# Os02g0328300 Os02g0328300 protein, Oryza sativa

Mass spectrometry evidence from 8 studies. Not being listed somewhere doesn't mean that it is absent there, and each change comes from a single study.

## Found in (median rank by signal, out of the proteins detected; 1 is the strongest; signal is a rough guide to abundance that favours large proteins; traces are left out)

* leaf | rank 250 of 6800 (6 studies, 160 to 1000)
* shoot (Oryza sativa with Rhizoctonia solani) | rank 290 of 4300 (1 study)
* shoot | rank 290 of 4300 (1 study)
* seedling | rank 340 of 4200 (1 study)
* leaf (Oryza sativa with Schizotetranychus oryzae) | rank 180 of 510 (1 study)